# TG 12:0_26:0

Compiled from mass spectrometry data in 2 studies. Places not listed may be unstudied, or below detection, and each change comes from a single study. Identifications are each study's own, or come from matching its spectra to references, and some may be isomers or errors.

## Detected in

- blood serum (Homo sapiens) — 1 study
- bone marrow-derived macrophages (Mus musculus) — 1 study

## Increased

- TLR2 ligand (48 h) vs untreated, wild type — bone marrow-derived macrophages from C57BL/6J mice — 2.7× (n=4)
- TLR3 ligand (48 h) vs untreated, wild type — bone marrow-derived macrophages from C57BL/6J mice — 2.1× (n=3)
- interferon-beta vs untreated — bone marrow-derived macrophages from C57BL/6J mice, wild-type — 1.8× (n=4)
- interferon-gamma vs untreated — bone marrow-derived macrophages from C57BL/6J mice, wild-type — 1.8× (n=4)
- TLR4 ligand vs untreated — bone marrow-derived macrophages from C57BL/6J mice, wild-type — 2.1× (n=4)
- TLR4 ligand plus interferon-gamma vs untreated — bone marrow-derived macrophages from C57BL/6J mice, wild-type — 2.4× (n=4); this study has 2 more such comparisons